# Equus caballus GAA, Lysosomal alpha-glucosidase

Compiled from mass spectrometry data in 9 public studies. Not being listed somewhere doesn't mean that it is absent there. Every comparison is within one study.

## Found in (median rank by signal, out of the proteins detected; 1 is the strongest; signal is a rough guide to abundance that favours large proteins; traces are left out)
- myofibroblasts — rank 310 of 3200 (1 study)
- seminal plasma — rank 170 of 550 (1 study)
- uterine fluid — rank 220 of 360 (1 study)
- right atrium — rank 1200 of 3900 (2 studies, 820 to 1700)
- left ventricle — rank 1300 of 3600 (2 studies, 840 to 1800)
- right ventricle — rank 1700 of 4600 (1 study)
- articular cartilage — rank 1400 of 3000 (1 study)
- endometrium — rank 1200 of 2000 (1 study)
- left atrium — rank 1500 of 3100 (3 studies, 900 to 1700)
- superficial digital flexor tendon — rank 2900 of 4600 (1 study)